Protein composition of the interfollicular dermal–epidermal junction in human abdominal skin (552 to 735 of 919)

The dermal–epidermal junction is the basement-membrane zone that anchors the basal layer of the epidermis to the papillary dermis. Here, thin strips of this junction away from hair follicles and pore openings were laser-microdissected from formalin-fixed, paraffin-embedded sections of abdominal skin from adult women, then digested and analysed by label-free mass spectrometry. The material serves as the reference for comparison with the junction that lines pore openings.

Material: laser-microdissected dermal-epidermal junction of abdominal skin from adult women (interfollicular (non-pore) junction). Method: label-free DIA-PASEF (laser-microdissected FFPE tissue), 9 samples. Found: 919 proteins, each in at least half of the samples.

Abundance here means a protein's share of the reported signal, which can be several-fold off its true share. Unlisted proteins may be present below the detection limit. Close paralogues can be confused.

552. CPNE1: 0.016%, found in 8 of 9
553. XRCC6: 0.016%, found in 8 of 9
554. NUCB1: 0.016%, found in 8 of 9
555. PSMD5: 0.016%
556. CTNNB1: 0.016%
557. PFKP: 0.016%
558. ALDH16A1: 0.016%
559. NUMA1: 0.016%, found in 8 of 9
560. NDUFS1: 0.016%
561. RTN4: 0.016%
562. LGALSL: 0.016%, found in 8 of 9
563. AHCY: 0.016%, found in 8 of 9
564. MYO1C: 0.016%, found in 8 of 9
565. AP1G1: 0.016%
566. FAM83H: 0.016%
567. MRI1: 0.016%
568. CAD: 0.016%
569. CCDC124: 0.015%, found in 8 of 9
570. NUDT5: 0.015%, found in 8 of 9
571. G6PD: 0.015%, found in 8 of 9
572. SHMT1: 0.015%
573. THBS1: 0.015%, found in 8 of 9
574. CAPZB: 0.015%, found in 8 of 9
575. HSPA2: 0.015%, found in 8 of 9
576. ILF2: 0.015%, found in 8 of 9
577. SRI: 0.015%, found in 8 of 9
578. PRXL2A: 0.015%, found in 7 of 9
579. RUVBL1: 0.015%
580. MAT2B: 0.015%, found in 7 of 9
581. ANXA8/ANXA8L1: 0.015%, found in 8 of 9
582. RPL27: 0.015%
583. POF1B: 0.015%, found in 7 of 9
584. PGRMC2: 0.014%, found in 7 of 9
585. SNRNP200: 0.014%, found in 7 of 9
586. SF3B2: 0.014%, found in 8 of 9
587. CTSG: 0.014%, found in 6 of 9
588. CTNND1: 0.014%
589. FKBP4: 0.014%, found in 8 of 9
590. SCGB2A1: 0.014%, found in 6 of 9
591. PYGB: 0.014%
592. LSS: 0.014%, found in 8 of 9
593. MYG1: 0.014%
594. PRKAR2A: 0.014%, found in 8 of 9
595. SNRNP70: 0.014%, found in 7 of 9
596. JCHAIN: 0.014%, found in 7 of 9
597. UNC45A: 0.014%
598. AP2B1: 0.014%, found in 8 of 9
599. IPO4: 0.014%, found in 7 of 9
600. USP5: 0.014%, found in 8 of 9
601. ACAT1: 0.014%, found in 8 of 9
602. COL15A1: 0.014%, found in 8 of 9
603. PGLS: 0.014%
604. EIF3I: 0.014%, found in 8 of 9
605. RPL11: 0.014%, found in 8 of 9
606. CNPY2: 0.014%
607. CAST: 0.014%, found in 6 of 9
608. ITGA2: 0.013%, found in 8 of 9
609. CCT3: 0.013%
610. TNKS1BP1: 0.013%, found in 8 of 9
611. FARSB: 0.013%, found in 8 of 9
612. NDUFB4: 0.013%, found in 8 of 9
613. AP2A1: 0.013%, found in 8 of 9
614. CARM1: 0.013%, found in 8 of 9
615. TPR: 0.013%, found in 8 of 9
616. VARS1: 0.013%, found in 8 of 9
617. HDHD5: 0.013%
618. PDCD4: 0.013%, found in 8 of 9
619. PLD3: 0.013%, found in 7 of 9
620. TSN: 0.013%, found in 6 of 9
621. AKR7A2: 0.013%, found in 8 of 9
622. RBM14: 0.013%
623. VCAN: 0.013%, found in 6 of 9
624. LRP1: 0.013%, found in 8 of 9
625. IGHA1: 0.013%, found in 7 of 9
626. PPP3CA/PPP3CB: 0.013%, found in 8 of 9
627. RPL36: 0.013%, found in 7 of 9
628. DPYSL2: 0.013%, found in 8 of 9
629. PLS3: 0.013%, found in 8 of 9
630. CROCC: 0.013%, found in 6 of 9
631. LMAN1: 0.013%, found in 8 of 9
632. KPLCE: 0.013%, found in 5 of 9
633. TRIM29: 0.013%, found in 6 of 9
634. PAPLN: 0.013%, found in 8 of 9
635. PSMC6: 0.013%, found in 8 of 9
636. UBR4: 0.013%, found in 7 of 9
637. RAB6A: 0.013%, found in 8 of 9
638. A2ML1: 0.013%, found in 8 of 9
639. PSMB9: 0.013%, found in 8 of 9
640. SERPINB2: 0.013%, found in 7 of 9
641. PRDX4/PRDX1: 0.013%, found in 7 of 9
642. GFUS: 0.012%, found in 8 of 9
643. YARS1: 0.012%
644. ECI1: 0.012%, found in 7 of 9
645. EEA1: 0.012%, found in 8 of 9
646. USP7: 0.012%, found in 8 of 9
647. AKR1A1: 0.012%, found in 8 of 9
648. CSE1L: 0.012%, found in 8 of 9
649. SLC1A5: 0.012%, found in 7 of 9
650. EIF2S2: 0.012%, found in 8 of 9
651. EFEMP2: 0.012%, found in 7 of 9
652. SLC25A5/SLC25A6: 0.012%, found in 8 of 9
653. MTOR: 0.012%, found in 5 of 9
654. GPD2: 0.012%, found in 7 of 9
655. LTA4H: 0.012%, found in 8 of 9
656. DLG1: 0.012%, found in 7 of 9
657. LGALS3BP: 0.012%, found in 8 of 9
658. FTH1: 0.012%, found in 6 of 9
659. RPL29: 0.012%, found in 8 of 9
660. PAICS: 0.012%
661. TMEM43: 0.012%, found in 8 of 9
662. GLOD4: 0.012%, found in 8 of 9
663. COLGALT1: 0.012%, found in 7 of 9
664. SNRPD3: 0.012%, found in 8 of 9
665. SLC3A2: 0.012%, found in 8 of 9
666. GNG12: 0.012%, found in 6 of 9
667. ECH1: 0.012%, found in 8 of 9
668. MAPK1: 0.011%, found in 8 of 9
669. IMPA2: 0.011%, found in 8 of 9
670. GDI1: 0.011%, found in 7 of 9
671. SF3B1: 0.011%, found in 7 of 9
672. CRYZ: 0.011%, found in 6 of 9
673. CPA4: 0.011%, found in 5 of 9
674. APOB: 0.011%, found in 6 of 9
675. LRRFIP1: 0.011%, found in 7 of 9
676. DPP4: 0.011%, found in 7 of 9
677. HP1BP3: 0.011%, found in 8 of 9
678. RPL37A: 0.011%, found in 8 of 9
679. SSR1: 0.011%, found in 8 of 9
680. LAMA2: 0.011%, found in 7 of 9
681. MYOF: 0.011%
682. TPD52L2: 0.011%, found in 7 of 9
683. GALT: 0.011%, found in 8 of 9
684. GSDMA: 0.011%, found in 7 of 9
685. CCT7: 0.011%, found in 8 of 9
686. MST1R: 0.011%, found in 7 of 9
687. TUBGCP2: 0.011%, found in 8 of 9
688. SERPINA1: 0.011%, found in 8 of 9
689. KRT31: 0.011%, found in 8 of 9
690. CYFIP1/CYFIP2: 0.011%, found in 8 of 9
691. GRB2: 0.011%, found in 8 of 9
692. BGN: 0.011%, found in 6 of 9
693. MATN2: 0.01%, found in 7 of 9
694. CORO1C: 0.01%
695. S100A9: 0.01%, found in 5 of 9
696. BARGIN/SH3BP1: 0.01%, found in 7 of 9
697. LDHB: 0.01%, found in 8 of 9
698. CLPP: 0.01%
699. EIF3CL/EIF3C: 0.01%, found in 8 of 9
700. SNX12: 0.01%, found in 8 of 9
701. HADHA: 0.01%, found in 7 of 9
702. FAH: 0.01%, found in 8 of 9
703. FDPS: 0.01%, found in 8 of 9
704. SART3: 0.01%, found in 8 of 9
705. ASPN: 0.01%, found in 5 of 9
706. BAG6: 0.01%, found in 7 of 9
707. TPPP3: 0.01%, found in 5 of 9
708. NUP155: 0.0099%, found in 6 of 9
709. COASY: 0.0099%, found in 7 of 9
710. HNRNPL: 0.0099%, found in 7 of 9
711. PDLIM1: 0.0099%, found in 7 of 9
712. ALDH4A1: 0.0099%, found in 7 of 9
713. ASAH1: 0.0099%, found in 7 of 9
714. TRIP10: 0.0098%, found in 7 of 9
715. PREP: 0.0098%, found in 8 of 9
716. CLUH: 0.0098%, found in 8 of 9
717. DERA: 0.0097%, found in 7 of 9
718. H6PD: 0.0097%, found in 8 of 9
719. GGH: 0.0095%, found in 7 of 9
720. NECTIN4: 0.0095%, found in 7 of 9
721. FLOT1: 0.0095%, found in 8 of 9
722. ERAP1: 0.0095%, found in 8 of 9
723. TOLLIP: 0.0094%
724. GCN1: 0.0094%, found in 8 of 9
725. EIF3L: 0.0094%, found in 6 of 9
726. PPM1F: 0.0094%, found in 7 of 9
727. ADD3: 0.0094%, found in 6 of 9
728. ERO1A: 0.0094%, found in 6 of 9
729. PDLIM2: 0.0093%, found in 5 of 9
730. ILF3: 0.0093%, found in 6 of 9
731. DIAPH1: 0.0093%, found in 5 of 9
732. RAP1B/RAP1A: 0.0093%, found in 8 of 9
733. PPP1R13L: 0.0093%, found in 7 of 9
734. PMPCB: 0.0091%, found in 8 of 9
735. CKAP5: 0.0091%, found in 7 of 9